CTHT_0020030 (Uncharacterized protein) in Chaetomium thermophilum [G0S382]

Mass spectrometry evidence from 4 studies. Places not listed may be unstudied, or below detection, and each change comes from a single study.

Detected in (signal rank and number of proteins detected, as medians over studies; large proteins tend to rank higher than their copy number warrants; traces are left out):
- mycelium  rank 370 of 3700 (1 study)
- cultured cells  rank 1200 of 5000 (1 study)

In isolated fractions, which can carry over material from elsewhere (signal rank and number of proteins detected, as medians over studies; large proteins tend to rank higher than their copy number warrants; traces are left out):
- cultured cells, high-molecular-weight SEC fractions  rank 770 of 3000 (1 study)

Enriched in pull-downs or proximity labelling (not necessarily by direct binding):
- anti-FLAG pull-downs from Chaetomium thermophilum membranes | SND3-TwinStrep/CCDC47-FLAG pull-down vs wild-type control pull-down | 3.5x (n=4)